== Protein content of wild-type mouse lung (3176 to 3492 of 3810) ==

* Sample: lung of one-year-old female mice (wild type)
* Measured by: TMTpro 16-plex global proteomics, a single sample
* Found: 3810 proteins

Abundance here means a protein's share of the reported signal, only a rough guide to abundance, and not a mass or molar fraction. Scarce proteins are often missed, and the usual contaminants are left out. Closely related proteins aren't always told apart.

* BDNF/NT-3 growth factors receptor (Ntrk2) [P15209] | 13 ppm
* Glyoxalase domain-containing protein 5 (Glod5) [Q9D8I3] | 13 ppm
* DNA replication licensing factor MCM7 (Mcm7) [Q61881] | 13 ppm
* Exosome complex component RRP40 (Exosc3) [Q7TQK4] | 13 ppm
* Serine/threonine-protein phosphatase CPPED1 (Cpped1) [Q8BFS6] | 13 ppm
* Lysine-specific demethylase 3B (Kdm3b) [Q6ZPY7] | 13 ppm
* Kelch domain-containing protein 7A (Klhdc7a) [A2APT9] | 13 ppm
* TGF-beta-activated kinase 1 and MAP3K7-binding protein 1 (Tab1) [Q8CF89] | 13 ppm
* Procathepsin L (Ctsl) [P06797] | 13 ppm
* Mitochondrial import receptor subunit TOM22 homolog (Tomm22) [Q9CPQ3] | 13 ppm
* Sterile alpha motif domain-containing protein 9-like (Samd9l) [Q69Z37] | 13 ppm
* Alanine--tRNA ligase, mitochondrial (Aars2) [Q14CH7] | 13 ppm
* 3-phosphoinositide-dependent protein kinase 1 (Pdpk1) [Q9Z2A0] | 13 ppm
* Cadherin-11 (Cdh11) [P55288] | 13 ppm
* Carbonic anhydrase 12 (Ca12) [Q8CI85] | 13 ppm
* Coiled-coil-helix-coiled-coil-helix domain-containing protein 2 (Chchd2) [Q9D1L0] | 13 ppm
* WASH complex subunit 5 (Washc5) [Q8C2E7] | 13 ppm
* Lariat debranching enzyme (Dbr1) [Q923B1] | 13 ppm
* Annexin A8 (Anxa8) [O35640] | 13 ppm
* Type II inositol 3,4-bisphosphate 4-phosphatase (Inpp4b) [Q6P1Y8] | 13 ppm
* Cilia- and flagella-associated protein 36 (Cfap36) [Q8C6E0] | 13 ppm
* Aladin (Aaas) [P58742] | 13 ppm
* Histone-lysine N-methyltransferase SETD7 (Setd7) [Q8VHL1] | 13 ppm
* 1-acyl-sn-glycerol-3-phosphate acyltransferase alpha (Agpat1) [O35083] | 13 ppm
* LETM1 domain-containing protein 1 (Letmd1) [Q924L1] | 13 ppm
* Syntaxin-17 (Stx17) [Q9D0I4] | 13 ppm
* LYR motif-containing protein 4 (Lyrm4) [Q8K215] | 13 ppm
* cAMP-dependent protein kinase type I-beta regulatory subunit (Prkar1b) [P12849] | 13 ppm
* Peptidyl-prolyl cis-trans isomerase FKBP9 (Fkbp9) [Q9Z247] | 12 ppm
* Carnosine N-methyltransferase (Carnmt1) [Q80UY1] | 12 ppm
* H/ACA ribonucleoprotein complex subunit 2 (Nhp2) [Q9CRB2] | 12 ppm
* Zinc transporter SLC39A7 (Slc39a7) [Q31125] | 12 ppm
* DNA replication licensing factor MCM2 (Mcm2) [P97310] | 12 ppm
* Tetraspanin-31 (Tspan31) [Q9CQ88] | 12 ppm
* Calcium-dependent secretion activator 2 (Cadps2) [Q8BYR5] | 12 ppm
* Large ribosomal subunit protein bL19m (Mrpl19) [Q9D338] | 12 ppm
* Integrator complex subunit 3 (Ints3) [Q7TPD0] | 12 ppm
* Sequestosome-1 (Sqstm1) [Q64337] | 12 ppm
* Epidermal growth factor receptor kinase substrate 8 (Eps8) [Q08509] | 12 ppm
* Density-regulated protein (Denr) [Q9CQJ6] | 12 ppm
* WD repeat-containing protein 48 (Wdr48) [Q8BH57] | 12 ppm
* Lysosomal acid glucosylceramidase (Gba1) [P17439] | 12 ppm
* ADP-ribosylation factor-binding protein GGA2 (Gga2) [Q6P5E6] | 12 ppm
* Serine/threonine-protein kinase BRSK2 (Brsk2) [Q69Z98] | 12 ppm
* Ribosomal RNA small subunit methyltransferase NEP1 (Emg1) [O35130] | 12 ppm
* Neuferricin (Cyb5d2) [Q5SSH8] | 12 ppm
* V-type proton ATPase subunit S1 (Atp6ap1) [Q9R1Q9] | 12 ppm
* Large ribosomal subunit protein mL62 (Mrpl58) [Q8R035] | 12 ppm
* Protein SERAC1 (Serac1) [Q3U213] | 12 ppm
* Histone-binding protein RBBP7 (Rbbp7) [Q60973] | 12 ppm
* Regulator of MON1-CCZ1 complex (Rmc1) [Q8VC42] | 12 ppm
* Golgi phosphoprotein 3-like (Golph3l) [Q8R088] | 12 ppm
* Sphingosine kinase 2 (Sphk2) [Q9JIA7] | 12 ppm
* T-cell-specific guanine nucleotide triphosphate-binding protein 2 (Tgtp2) [Q3T9E4] | 12 ppm
* Spliceosome-associated protein CWC15 homolog (Cwc15) [Q9JHS9] | 12 ppm
* Myeloblastin (Prtn3) [Q61096] | 12 ppm
* Craniofacial development protein 1 (Cfdp1) [O88271] | 12 ppm
* Pyridoxine-5'-phosphate oxidase (Pnpo) [Q91XF0] | 12 ppm
* Copper chaperone for superoxide dismutase (Ccs) [Q9WU84] | 12 ppm
* BRISC and BRCA1-A complex member 2 (Babam2) [Q8K3W0] | 12 ppm
* DNA topoisomerase 1 (Top1) [Q04750] | 12 ppm
* Cell division cycle protein 16 homolog (Cdc16) [Q8R349] | 12 ppm
* Prolyl-tRNA synthetase associated domain-containing protein 1 (Prorsd1) [Q9D820] | 12 ppm
* Cytosolic endo-beta-N-acetylglucosaminidase (Engase) [Q8BX80] | 12 ppm
* Calmin (Clmn) [Q8C5W0] | 12 ppm
* Testis-expressed protein 264 homolog (Tex264) [E9Q137] | 12 ppm
* Coiled-coil domain-containing protein 12 (Ccdc12) [Q8R344] | 12 ppm
* Ectonucleotide pyrophosphatase/phosphodiesterase family member 1 (Enpp1) [P06802] | 12 ppm
* Translocating chain-associated membrane protein 1 (Tram1) [Q91V04] | 12 ppm
* Oxysterol-binding protein-related protein 11 (Osbpl11) [Q8CI95] | 12 ppm
* Large ribosomal subunit protein mL41 (Mrpl41) [Q9CQN7] | 12 ppm
* Cyclin-Y (Ccny) [Q8BGU5] | 12 ppm
* PDZ domain-containing protein GIPC1 (Gipc1) [Q9Z0G0] | 12 ppm
* Eukaryotic elongation factor 2 kinase (Eef2k) [O08796] | 12 ppm
* Hydroxyacylglutathione hydrolase-like protein (Haghl) [Q9DB32] | 12 ppm
* V-type immunoglobulin domain-containing suppressor of T-cell activation (Vsir) [Q9D659] | 12 ppm
* Protein PRRC2A (Prrc2a) [Q7TSC1] | 12 ppm
* Transmembrane protein 263 (Tmem263) [Q9DAM7] | 12 ppm
* Serum paraoxonase/arylesterase 2 (Pon2) [Q62086] | 12 ppm
* Complement C1q subcomponent subunit C (C1qc) [Q02105] | 12 ppm
* GRB10-interacting GYF protein 1 (Gigyf1) [Q99MR1] | 12 ppm
* Unconventional myosin-Vb (Myo5b) [P21271] | 12 ppm
* DNA replication licensing factor MCM3 (Mcm3) [P25206] | 12 ppm
* Peroxisomal coenzyme A diphosphatase NUDT7 (Nudt7) [Q99P30] | 12 ppm
* Armadillo repeat-containing protein 8 (Armc8) [Q9DBR3] | 12 ppm
* G patch domain-containing protein 8 (Gpatch8) [A2A6A1] | 12 ppm
* Transport and Golgi organization 2 homolog (Tango2) [P54797] | 12 ppm
* Synaptic vesicle 2-related protein (Svop) [Q8BFT9] | 12 ppm
* Dynactin subunit 6 (Dctn6) [Q9WUB4] | 12 ppm
* A-kinase anchor protein 1, mitochondrial (Akap1) [O08715] | 12 ppm
* Inhibitor of nuclear factor kappa-B kinase subunit beta (Ikbkb) [O88351] | 12 ppm
* Ufm1-specific protease 2 (Ufsp2) [Q99K23] | 12 ppm
* Occludin (Ocln) [Q61146] | 12 ppm
* Trinucleotide repeat-containing gene 6B protein (Tnrc6b) [Q8BKI2] | 12 ppm
* Centromere/kinetochore protein zw10 homolog (Zw10) [O54692] | 12 ppm
* Cleavage stimulation factor subunit 1 (Cstf1) [Q99LC2] | 12 ppm
* Hepatocyte growth factor receptor (Met) [P16056] | 12 ppm
* Cancer-related nucleoside-triphosphatase homolog (Ntpcr) [Q9CQA9] | 12 ppm
* Tubulin gamma-1 chain (Tubg1) [P83887] | 12 ppm
* BOS complex subunit NCLN (Ncln) [Q8VCM8] | 11 ppm
* E3 ubiquitin-protein ligase ARIH1 (Arih1) [Q9Z1K5] | 11 ppm
* Synergin gamma (Synrg) [Q5SV85] | 11 ppm
* Glucosamine 6-phosphate N-acetyltransferase (Gnpnat1) [Q9JK38] | 11 ppm
* Ubiquitin-protein ligase E3C (Ube3c) [Q80U95] | 11 ppm
* Nucleoside diphosphate kinase 3 (Nme3) [Q9WV85] | 11 ppm
* Leucine-rich repeat and calponin homology domain-containing protein 1 (Lrch1) [P62046] | 11 ppm
* Histidine--tRNA ligase, mitochondrial (Hars2) [Q99KK9] | 11 ppm
* Mitochondrial disaggregase (Clpb) [Q60649] | 11 ppm
* Striated muscle-specific serine/threonine-protein kinase (Speg) [Q62407] | 11 ppm
* Phosphatidylinositol 3-kinase catalytic subunit type 3 (Pik3c3) [Q6PF93] | 11 ppm
* Trans-L-3-hydroxyproline dehydratase (L3hypdh) [Q9CXA2] | 11 ppm
* Scaffold attachment factor B1 (Safb) [D3YXK2] | 11 ppm
* Protein HEXIM1 (Hexim1) [Q8R409] | 11 ppm
* Transducin beta-like protein 2 (Tbl2) [Q9R099] | 11 ppm
* Nucleoporin p58/p45 (Nup58) [Q8R332] | 11 ppm
* Coiled-coil domain-containing protein 43 (Ccdc43) [Q9CR29] | 11 ppm
* Phospholipid-transporting ATPase ABCA3 (Abca3) [Q8R420] | 11 ppm
* Tetratricopeptide repeat protein 1 (Ttc1) [Q91Z38] | 11 ppm
* Myogenesis-regulating glycosidase (Myorg) [Q69ZQ1] | 11 ppm
* Monocarboxylate transporter 10 (Slc16a10) [Q3U9N9] | 11 ppm
* Tripartite motif-containing protein 3 (Trim3) [Q9R1R2] | 11 ppm
* Sorting nexin-4 (Snx4) [Q91YJ2] | 11 ppm
* Heat shock protein beta-7 (Hspb7) [P35385] | 11 ppm
* Neuronal calcium sensor 1 (Ncs1) [Q8BNY6] | 11 ppm
* LLGL scribble cell polarity complex component 2 (Llgl2) [Q3TJ91] | 11 ppm
* X-ray repair cross-complementing protein 5 (Xrcc5) [P27641] | 11 ppm
* Cleavage and polyadenylation specificity factor subunit 1 (Cpsf1) [Q9EPU4] | 11 ppm
* Cleavage and polyadenylation specificity factor subunit 2 (Cpsf2) [O35218] | 11 ppm
* Translation initiation factor eIF2B subunit alpha (Eif2b1) [Q99LC8] | 11 ppm
* UBX domain-containing protein 4 (Ubxn4) [Q8VCH8] | 11 ppm
* NEDD4-binding protein 1 (N4bp1) [Q6A037] | 11 ppm
* Mitochondrial adenyl nucleotide antiporter SLC25A24 (Slc25a24) [Q8BMD8] | 11 ppm
* Complex I assembly factor TIMMDC1, mitochondrial (Timmdc1) [Q8BUY5] | 11 ppm
* Epsin-3 (Epn3) [Q91W69] | 11 ppm
* Traf2 and NCK-interacting protein kinase (Tnik) [P83510] | 11 ppm
* E3 ubiquitin-protein transferase MAEA (Maea) [Q4VC33] | 11 ppm
* Lon protease homolog 2, peroxisomal (Lonp2) [Q9DBN5] | 11 ppm
* Methionine--tRNA ligase, mitochondrial (Mars2) [Q499X9] | 11 ppm
* Evolutionarily conserved signaling intermediate in Toll pathway, mitochondrial (Ecsit) [Q9QZH6] | 11 ppm
* D-aminoacyl-tRNA deacylase 2 (Dtd2) [Q8BHA3] | 11 ppm
* Signal transducer and transcription activator 6 (Stat6) [P52633] | 11 ppm
* Intersectin-2 (Itsn2) [Q9Z0R6] | 11 ppm
* Ribosomal biogenesis protein LAS1L (Las1l) [A2BE28] | 11 ppm
* Thiamine-triphosphatase (Thtpa) [Q8JZL3] | 11 ppm
* BAG family molecular chaperone regulator 2 (Bag2) [Q91YN9] | 11 ppm
* RNA-binding protein 5 (Rbm5) [Q91YE7] | 11 ppm
* VPS35 endosomal protein-sorting factor-like (Vps35l) [Q8BWQ6] | 11 ppm
* Epididymis-specific alpha-mannosidase (Man2b2) [O54782] | 11 ppm
* Macrophage colony-stimulating factor 1 receptor (Csf1r) [P09581] | 11 ppm
* RNA-binding protein with serine-rich domain 1 (Rnps1) [Q99M28] | 11 ppm
* Toll-like receptor 3 (Tlr3) [Q99MB1] | 11 ppm
* Monoacylglycerol lipase ABHD6 (Abhd6) [Q8R2Y0] | 11 ppm
* Small ribosomal subunit protein uS11m (Mrps11) [Q9DCA2] | 11 ppm
* Lysosomal acid phosphatase (Acp2) [P24638] | 11 ppm
* Sedoheptulokinase (Shpk) [Q9D5J6] | 11 ppm
* V-type proton ATPase subunit d 2 (Atp6v0d2) [Q80SY3] | 11 ppm
* Fibronectin type-III domain-containing protein 3A (Fndc3a) [Q8BX90] | 11 ppm
* SPRY domain-containing protein 7 (Spryd7) [Q3TFQ1] | 11 ppm
* Endothelin-converting enzyme 1 (Ece1) [Q4PZA2] | 11 ppm
* Immunity-related GTPase family Q protein (Irgq) [Q8VIM9] | 10 ppm
* SH2 domain-containing protein 4A (Sh2d4a) [Q9D7V1] | 10 ppm
* Mast cell protease 4 (Mcpt4) [P21812] | 10 ppm
* Protein PALS1 (Pals1) [Q9JLB2] | 10 ppm
* E3 ubiquitin-protein ligase MYCBP2 (Mycbp2) [Q7TPH6] | 10 ppm
* Probable thioesterase PNKD (Pnkd) [Q69ZP3] | 10 ppm
* Transformer-2 protein homolog alpha (Tra2a) [Q6PFR5] | 10 ppm
* DDB1- and CUL4-associated factor 11 (Dcaf11) [Q91VU6] | 10 ppm
* Cytoplasmic dynein 2 heavy chain 1 (Dync2h1) [Q45VK7] | 10 ppm
* Phosphatidylglycerophosphatase and protein-tyrosine phosphatase 1 (Ptpmt1) [Q66GT5] | 10 ppm
* Alpha-1-acid glycoprotein 1 (Orm1) [Q60590] | 10 ppm
* Acylcarnitine hydrolase (Ces2c) [Q91WG0] | 10 ppm
* Core-binding factor subunit beta (Cbfb) [Q08024] | 10 ppm
* Antigen peptide transporter 1 (Tap1) [P21958] | 10 ppm
* Dehydrogenase/reductase SDR family member 7B (Dhrs7b) [Q99J47] | 10 ppm
* Large ribosomal subunit protein mL50 (Mrpl50) [Q8VDT9] | 10 ppm
* NEDD8 ultimate buster 1 (Nub1) [P54729] | 10 ppm
* Electroneutral sodium bicarbonate exchanger 1 (Slc4a8) [Q8JZR6] | 10 ppm
* UDP-N-acetylhexosamine pyrophosphorylase (Uap1) [Q91YN5] | 10 ppm
* Vacuolar protein sorting-associated protein 33B (Vps33b) [P59016] | 10 ppm
* Di-N-acetylchitobiase (Ctbs) [Q8R242] | 10 ppm
* APOBEC1 complementation factor (A1cf) [Q5YD48] | 10 ppm
* Apolipoprotein M (Apom) [Q9Z1R3] | 10 ppm
* Chondroitin sulfate proteoglycan 5 (Cspg5) [Q71M36] | 10 ppm
* HEAT repeat-containing protein 5B (Heatr5b) [Q8C547] | 10 ppm
* Phosphatidylinositol-3,5-bisphosphate 3-phosphatase MTMR3 (Mtmr3) [Q8K296] | 10 ppm
* CWF19-like protein 1 (Cwf19l1) [Q8CI33] | 10 ppm
* Interferon-induced helicase C domain-containing protein 1 (Ifih1) [Q8R5F7] | 10 ppm
* H-2 class II histocompatibility antigen, I-A beta chain (H2-Eb1) [P18468] | 10 ppm
* BRO1 domain-containing protein BROX (Brox) [Q8K2Q7] | 10 ppm
* Lipid droplet-regulating VLDL assembly factor AUP1 (Aup1) [P70295] | 10 ppm
* Phospholipase B-like 1 (Plbd1) [Q8VCI0] | 10 ppm
* 3-keto-steroid reductase/17-beta-hydroxysteroid dehydrogenase 7 (Hsd17b7) [O88736] | 10 ppm
* Chitinase domain-containing protein 1 (Chid1) [Q922Q9] | 10 ppm
* Phosducin-like protein (Pdcl) [Q9DBX2] | 10 ppm
* Pantothenate kinase 2, mitochondrial (Pank2) [Q7M753] | 10 ppm
* Protein SCO1 homolog, mitochondrial (Sco1) [Q5SUC9] | 10 ppm
* AP-4 complex subunit sigma-1 (Ap4s1) [Q9WVL1] | 10 ppm
* Nipped-B-like protein (Nipbl) [Q6KCD5] | 10 ppm
* OCIA domain-containing protein 2 (Ociad2) [Q9D8W7] | 10 ppm
* Coiled-coil domain-containing protein 93 (Ccdc93) [Q7TQK5] | 10 ppm
* Low affinity immunoglobulin gamma Fc region receptor II (Fcgr2) [P08101] | 10 ppm
* Maspardin (Spg21) [Q9CQC8] | 10 ppm
* Polypeptide N-acetylgalactosaminyltransferase 2 (Galnt2) [Q6PB93] | 10 ppm
* Malonyl-CoA-acyl carrier protein transacylase, mitochondrial (Mcat) [Q8R3F5] | 9.9 ppm
* Uridine-cytidine kinase 1 (Uck1) [P52623] | 9.9 ppm
* Palmitoyltransferase ZDHHC5 (Zdhhc5) [Q8VDZ4] | 9.9 ppm
* Aminomethyltransferase, mitochondrial (Amt) [Q8CFA2] | 9.9 ppm
* Serine/threonine-protein kinase Nek9 (Nek9) [Q8K1R7] | 9.9 ppm
* GRB2-associated-binding protein 1 (Gab1) [Q9QYY0] | 9.9 ppm
* Syntaxin-3 (Stx3) [Q64704] | 9.9 ppm
* Rho GTPase-activating protein 25 (Arhgap25) [Q8BYW1] | 9.9 ppm
* Biogenesis of lysosome-related organelles complex 1 subunit 2 (Bloc1s2) [Q9CWG9] | 9.9 ppm
* Thioredoxin-like protein 4A (Txnl4a) [P83877] | 9.9 ppm
* DDB1- and CUL4-associated factor 1 (Dcaf1) [Q80TR8] | 9.9 ppm
* Mitochondrial coenzyme A transporter SLC25A42 (Slc25a42) [Q8R0Y8] | 9.9 ppm
* Serine/threonine-protein phosphatase 6 regulatory ankyrin repeat subunit B (Ankrd44) [B2RXR6] | 9.8 ppm
* Ran-binding protein 6 (Ranbp6) [Q8BIV3] | 9.8 ppm
* Vacuolar-sorting protein SNF8 (Snf8) [Q9CZ28] | 9.8 ppm
* Transmembrane protein 214 (Tmem214) [Q8BM55] | 9.8 ppm
* Small ribosomal subunit protein eS28 (Rps28) [P62858] | 9.8 ppm
* Rab GTPase-activating protein 1-like (Rabgap1l) [A6H6A9] | 9.8 ppm
* Exocyst complex component 1 (Exoc1) [Q8R3S6] | 9.8 ppm
* Cytosolic Fe-S cluster assembly factor NUBP2 (Nubp2) [Q9R061] | 9.8 ppm
* Guided entry of tail-anchored proteins factor CAMLG (Camlg) [P49070] | 9.8 ppm
* 1-phosphatidylinositol 4,5-bisphosphate phosphodiesterase gamma-2 (Plcg2) [Q8CIH5] | 9.7 ppm
* E3 ubiquitin-protein ligase CHIP (Stub1) [Q9WUD1] | 9.7 ppm
* Ras-related protein Rab-6B (Rab6b) [P61294] | 9.7 ppm
* Lipase maturation factor 1 (Lmf1) [Q3U3R4] | 9.7 ppm
* Insulin-like growth factor-binding protein 7 (Igfbp7) [Q61581] | 9.7 ppm
* Signal-induced proliferation-associated protein 1 (Sipa1) [P46062] | 9.7 ppm
* Coiled-coil domain-containing protein 91 (Ccdc91) [Q9D8L5] | 9.7 ppm
* Plexin-A1 (Plxna1) [P70206] | 9.7 ppm
* Prostamide/prostaglandin F synthase (Prxl2b) [Q9DB60] | 9.7 ppm
* Guanine nucleotide-binding protein subunit beta-4 (Gnb4) [P29387] | 9.7 ppm
* Ras-related protein Rab-23 (Rab23) [P35288] | 9.7 ppm
* Tuberin (Tsc2) [Q61037] | 9.7 ppm
* Mitochondrial import inner membrane translocase subunit Tim29 (Timm29) [Q8BGX2] | 9.7 ppm
* Sphingomyelin phosphodiesterase 2 (Smpd2) [O70572] | 9.7 ppm
* Peptidyl-prolyl cis-trans isomerase-like 4 (Ppil4) [Q9CXG3] | 9.7 ppm
* RAC-gamma serine/threonine-protein kinase (Akt3) [Q9WUA6] | 9.7 ppm
* Exosome complex exonuclease RRP44 (Dis3) [Q9CSH3] | 9.6 ppm
* SAM and SH3 domain-containing protein 3 (Sash3) [Q8K352] | 9.6 ppm
* Protein SCAI (Scai) [Q8C8N2] | 9.6 ppm
* PDZ domain-containing protein 8 (Pdzd8) [B9EJ80] | 9.6 ppm
* BRI3-binding protein (Bri3bp) [Q8BXV2] | 9.6 ppm
* Mevalonate kinase (Mvk) [Q9R008] | 9.6 ppm
* Ethanolamine-phosphate phospho-lyase (Etnppl) [Q8BWU8] | 9.5 ppm
* Phosphomannomutase 1 (Pmm1) [O35621] | 9.5 ppm
* 1-acylglycerol-3-phosphate O-acyltransferase ABHD5 (Abhd5) [Q9DBL9] | 9.5 ppm
* Protein EFR3 homolog A (Efr3a) [Q8BG67] | 9.5 ppm
* N-terminal kinase-like protein (Scyl1) [Q9EQC5] | 9.5 ppm
* Very-long-chain (3R)-3-hydroxyacyl-CoA dehydratase 1 (Hacd1) [Q9QY80] | 9.5 ppm
* WASH complex subunit 1 (Washc1) [Q8VDD8] | 9.4 ppm
* Tubulin-specific chaperone E (Tbce) [Q8CIV8] | 9.4 ppm
* Ectonucleoside triphosphate diphosphohydrolase 2 (Entpd2) [O55026] | 9.4 ppm
* Transient receptor potential cation channel subfamily V member 4 (Trpv4) [Q9EPK8] | 9.4 ppm
* Septin-10 (Septin10) [Q8C650] | 9.4 ppm
* Beta-sarcoglycan (Sgcb) [P82349] | 9.4 ppm
* Ubiquitin conjugation factor E4 B (Ube4b) [Q9ES00] | 9.4 ppm
* Complex I assembly factor TMEM126B, mitochondrial (Tmem126b) [Q9D1R1] | 9.3 ppm
* Liprin-alpha-2 (Ppfia2) [Q8BSS9] | 9.3 ppm
* Zinc transporter ZIP10 (Slc39a10) [Q6P5F6] | 9.3 ppm
* Rootletin (Crocc) [Q8CJ40] | 9.3 ppm
* Serine/threonine-protein kinase ULK3 (Ulk3) [Q3U3Q1] | 9.3 ppm
* DNA ligase 1 (Lig1) [P37913] | 9.3 ppm
* ELAV-like protein 4 (Elavl4) [Q61701] | 9.3 ppm
* Leucine-rich repeat serine/threonine-protein kinase 2 (Lrrk2) [Q5S006] | 9.3 ppm
* 26S proteasome non-ATPase regulatory subunit 10 (Psmd10) [Q9Z2X2] | 9.3 ppm
* Splicing factor 3B subunit 4 (Sf3b4) [Q8QZY9] | 9.2 ppm
* Protein FRG1 (Frg1) [P97376] | 9.2 ppm
* Fas apoptotic inhibitory molecule 1 (Faim) [Q9WUD8] | 9.2 ppm
* NADH dehydrogenase [ubiquinone] 1 alpha subcomplex assembly factor 8 (Ndufaf8) [A2AMZ4] | 9.2 ppm
* Mitochondrial transcription rescue factor 1 (Mtres1) [Q9CQF4] | 9.2 ppm
* Growth factor receptor-bound protein 7 (Grb7) [Q03160] | 9.1 ppm
* Syntaxin-6 (Stx6) [Q9JKK1] | 9.1 ppm
* Reticulophagy regulator 2 (Retreg2) [Q6NS82] | 9.1 ppm
* G-protein-signaling modulator 1 (Gpsm1) [Q6IR34] | 9.1 ppm
* Apoptotic protease-activating factor 1 (Apaf1) [O88879] | 9.1 ppm
* Tyrosine-protein phosphatase non-receptor type 12 (Ptpn12) [P35831] | 9 ppm
* Large ribosomal subunit protein uL15m (Mrpl15) [Q9CPR5] | 9 ppm
* Phosphatidylinositol-glycan-specific phospholipase D (Gpld1) [O70362] | 9 ppm
* Alpha-1B-glycoprotein (A1bg) [Q19LI2] | 9 ppm
* Golgi SNAP receptor complex member 1 (Gosr1) [O88630] | 9 ppm
* Tubulin-specific chaperone cofactor E-like protein (Tbcel) [Q8C5W3] | 9 ppm
* Resistin (Retn) [Q99P87] | 8.9 ppm
* Zinc finger FYVE domain-containing protein 1 (Zfyve1) [Q810J8] | 8.9 ppm
* E3 ubiquitin-protein ligase UBR3 (Ubr3) [Q5U430] | 8.9 ppm
* Reticulophagy regulator 3 (Retreg3) [Q9CQV4] | 8.9 ppm
* ATP-binding cassette sub-family A member 7 (Abca7) [Q91V24] | 8.9 ppm
* Serine hydrolase-like protein (Serhl) [Q9EPB5] | 8.8 ppm
* Activating signal cointegrator 1 complex subunit 2 (Ascc2) [Q91WR3] | 8.8 ppm
* Transcriptional regulator QRICH1 (Qrich1) [Q3UA37] | 8.8 ppm
* Heterochromatin protein 1-binding protein 3 (Hp1bp3) [Q3TEA8] | 8.8 ppm
* Mitochondrial 10-formyltetrahydrofolate dehydrogenase (Aldh1l2) [Q8K009] | 8.8 ppm
* Choline/ethanolamine kinase (Chkb) [O55229] | 8.8 ppm
* Striatin-3 (Strn3) [Q9ERG2] | 8.8 ppm
* RNA-binding protein Ro60 (RO60) [O08848] | 8.8 ppm
* L-fucose kinase (Fcsk) [Q7TMC8] | 8.7 ppm
* NMDA receptor synaptonuclear signaling and neuronal migration factor (Nsmf) [Q99NF2] | 8.7 ppm
* Insulin-like growth factor-binding protein complex acid labile subunit (Igfals) [P70389] | 8.7 ppm
* Serine/threonine-protein kinase 25 (Stk25) [Q9Z2W1] | 8.7 ppm
* Solute carrier family 2, facilitated glucose transporter member 9 (Slc2a9) [Q3T9X0] | 8.7 ppm
* Anaphase-promoting complex subunit 4 (Anapc4) [Q91W96] | 8.6 ppm
* Large ribosomal subunit protein uL14m (Mrpl14) [Q9D1I6] | 8.6 ppm
* IQ motif and SEC7 domain-containing protein 2 (Iqsec2) [Q5DU25] | 8.6 ppm
* Rho GTPase-activating protein 5 (Arhgap5) [P97393] | 8.6 ppm
* Beta-1,4-galactosyltransferase 1 (B4galt1) [P15535] | 8.6 ppm
* Beta-ureidopropionase (Upb1) [Q8VC97] | 8.6 ppm
* Exonuclease 3'-5' domain-containing protein 2 (Exd2) [Q8VEG4] | 8.6 ppm
* COMM domain-containing protein 6 (Commd6) [Q3V4B5] | 8.5 ppm
* Inactive hydroxysteroid dehydrogenase-like protein 1 (Hsdl1) [Q8BTX9] | 8.5 ppm
* Cathepsin O (Ctso) [Q8BM88] | 8.4 ppm
* Ubiquinone biosynthesis protein COQ4 homolog, mitochondrial (Coq4) [Q8BGB8] | 8.4 ppm
* Dedicator of cytokinesis protein 4 (Dock4) [P59764] | 8.4 ppm
* Phosphatidylinositol 4,5-bisphosphate 5-phosphatase A (Inpp5j) [P59644] | 8.4 ppm
* Arginyl-tRNA--protein transferase 1 (Ate1) [Q9Z2A5] | 8.3 ppm
* Vacuolar ATPase assembly protein VMA22 (Vma22) [Q8VE99] | 8.3 ppm